Sporulation protein RMD1 (RMD1), Saccharomyces cerevisiae

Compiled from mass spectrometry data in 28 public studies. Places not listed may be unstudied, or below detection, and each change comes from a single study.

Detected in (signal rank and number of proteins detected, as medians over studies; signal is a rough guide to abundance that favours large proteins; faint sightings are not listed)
• cultured cells	#2500 of 4000 (13 studies, middle half 2000 to 2700)

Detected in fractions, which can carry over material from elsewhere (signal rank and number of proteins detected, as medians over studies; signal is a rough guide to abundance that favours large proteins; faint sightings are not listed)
• cultured cells, vacuolar membrane	#260 of 2600 (1 study)
• cultured cells, vacuoles	#300 of 1600 (4 studies, 220 to 450)
• cultured cells, ER membranes, Elo3 immunoisolation	#430 of 2100 (1 study)
• cultured cells, ER membranes, Rtn1 immunoisolation	#470 of 2300 (1 study)
• cultured cells, carbonate-washed membranes	#780 of 2900 (1 study)

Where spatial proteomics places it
• vacuole (UniProt gives cytoplasm)	yeast cells

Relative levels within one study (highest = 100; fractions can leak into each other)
• fractions of cultured cells: ER membranes, Rtn1 immunoisolation 100, carbonate-washed membranes 58, crude membranes 28, whole 9
• fractions of cultured cells: 6,000 g pellet 100, 3,000 g pellet 59, 1,000 g pellet 47, 12,000 g pellet 46, down to 24,000 g pellet 9

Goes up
• soluble fraction of Saccharomyces cerevisiae cultures | 46 °C for 30 min vs 25 °C | 4.6x (n=3)

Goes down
• clarified lysate of Saccharomyces cerevisiae BY4742 cells from log-phase culture | desiccated and rehydrated soluble fraction vs total lysate | 1.5x (n=3)
• haploid Saccharomyces cerevisiae cells grown in SCD medium | prior heat shock vs no heat shock, 1 h glucose starvation | 1.5x (n=4)

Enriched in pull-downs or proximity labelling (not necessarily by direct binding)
• anti-GFP pull-downs of Get3-TEV-GFP from Saccharomyces cerevisiae cells | Get3 D57E pull-down vs Get3 D57E F190D I193D (client-binding-deficient) pull-down | quantified only in Get3 DE (n=3)
• GFP-Trap pull-downs from baker's yeast cells | Pwp2-GFP pull-down vs GFP alone, both with empty vector | quantified only in Pwp2 ev (n=4)
• GFP-Trap pull-downs from baker's yeast cells | Pwp2-GFP pull-down vs GFP alone, both with b2-DHFR clogger induced | quantified only in Pwp2 clogger (n=4)

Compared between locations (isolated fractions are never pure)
• Saccharomyces cerevisiae cells expressing Elo3 bait grown in SCD complete medium | Elo3-isolated ER membranes vs whole cell lysate | 13x higher (n=3)
• Saccharomyces cerevisiae cells expressing Rtn1 bait grown in SCD complete medium | Rtn1-isolated ER membranes vs whole cell lysate | 11x higher (n=3)

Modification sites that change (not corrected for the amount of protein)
• S102 phosphorylation (Q03441): Saccharomyces cerevisiae wild-type cells grown in synthetic dextrose complete medium | nitrogen starvation vs exponential growth, wild type | 1.8x higher (n=6)
• S47 phosphorylation (Q03441): Saccharomyces cerevisiae wild-type cells grown in synthetic dextrose complete medium | nitrogen starvation vs exponential growth, wild type | 2.4x lower (n=6)